## T20N10_10 (Ribosomal protein L1p/L10e family), Arabidopsis thaliana

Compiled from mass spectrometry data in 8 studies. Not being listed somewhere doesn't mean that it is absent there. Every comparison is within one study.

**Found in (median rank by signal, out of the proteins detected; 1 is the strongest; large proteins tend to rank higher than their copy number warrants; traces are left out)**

* mature pollen [#830 of 3700 (1 study)]
* rosette [#950 of 1600 (1 study)]
* seed [#3900 of 7800 (1 study)]
* whole plant [#4500 of 10000 (1 study)]

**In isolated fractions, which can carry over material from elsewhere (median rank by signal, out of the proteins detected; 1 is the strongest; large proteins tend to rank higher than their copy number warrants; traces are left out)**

* inflorescence, nuclei-enriched extract [#370 of 3200 (1 study)]
* cell suspension culture, soluble fraction [#1500 of 6000 (1 study)]

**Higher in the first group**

* imbibed (48 h) vs after-ripened seeds, monosomal fraction, in seeds of Arabidopsis thaliana accession Col-0: 3.3-fold (n=3)
* imbibed (48 h) vs freshly harvested seeds, polysomal fraction, in seeds of Arabidopsis thaliana accession Col-0: 4-fold (n=3)

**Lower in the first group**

* Cvi-0 vs Col-0, imbibed seeds, monosomal fraction, in seeds of Arabidopsis thaliana accession Cvi-0 vs seeds of Arabidopsis thaliana accession Col-0: 4.6-fold (n=3)
* Cvi-0 vs Col-0, imbibed seeds, polysomal fraction, in seeds of Arabidopsis thaliana accession Cvi-0 vs seeds of Arabidopsis thaliana accession Col-0: 2.4-fold (n=3)

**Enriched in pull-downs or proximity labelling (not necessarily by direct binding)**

* CASP1-TurboID vs plasma membrane TurboID (SYP122), in streptavidin pull-downs from roots of Arabidopsis thaliana seedlings fed biotin: 6.7-fold (n=3)